**eif-3.G Eukaryotic translation initiation factor 3 subunit G in Caenorhabditis elegans [Q19706]**

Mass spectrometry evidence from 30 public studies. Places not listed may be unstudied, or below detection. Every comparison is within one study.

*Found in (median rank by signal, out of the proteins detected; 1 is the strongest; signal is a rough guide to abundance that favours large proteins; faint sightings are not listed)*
- gonad; no. 410 of 2500 (1 study)
- whole organism; no. 510 of 3800 (7 studies, 360 to 1300)
- whole body; no. 610 of 5100 (7 studies, 530 to 850)
- L4 larva; no. 610 of 3800 (2 studies, 500 to 710)
- larva; no. 590 of 3300 (1 study)
- embryo; no. 540 of 1900 (1 study)
- whole animal; no. 830 of 4300 (5 studies, 73 to 960)
- young adult; no. 890 of 4900 (3 studies, 650 to 950)
- gravid adult; no. 770 of 3400 (1 study)
- dauer larva; no. 800 of 3100 (1 study)
- intestine; no. 800 of 2100 (1 study)
- adult worm; no. 880 of 2100 (1 study)
- whole worm; no. 870 of 1400 (1 study)

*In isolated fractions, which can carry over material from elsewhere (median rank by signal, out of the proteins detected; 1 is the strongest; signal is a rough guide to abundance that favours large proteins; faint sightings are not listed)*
- L4 larva, mitochondria; no. 280 of 5900 (1 study)
- whole-animal lysate, insoluble fraction; no. 560 of 2700 (1 study)
- whole animal, insoluble fraction; no. 820 of 3900 (1 study)
- whole-animal lysate, soluble fraction; no. 1000 of 4000 (1 study)

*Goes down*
- insoluble fraction of lysate from non-synchronized hsp-17 deletion Caenorhabditis elegans heated at 37 °C | added Sip1 vs no added chaperone | 1.6-fold (n=4)

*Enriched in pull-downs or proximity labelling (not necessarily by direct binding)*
- oligo(dT) pull-downs from young adult wild-type Caenorhabditis elegans worms | UV-crosslinked vs non-crosslinked oligo(dT) capture, wild type | 67-fold (n=2)
- oligo(dT) pull-downs from young adult vhl-1(ok161) mutant Caenorhabditis elegans worms | UV-crosslinked vs non-crosslinked oligo(dT) capture, vhl-1(ok161) mutant | 17-fold (n=2)

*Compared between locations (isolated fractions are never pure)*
- Caenorhabditis elegans | gonad vs intestine, single-worm tissue | 2.3-fold higher (n=6)
- Caenorhabditis elegans | gonad vs intestine, tissue pooled from five worms | 1.8-fold higher (n=4)
- Caenorhabditis elegans | gonad vs intestine | 2.4-fold higher (n=3)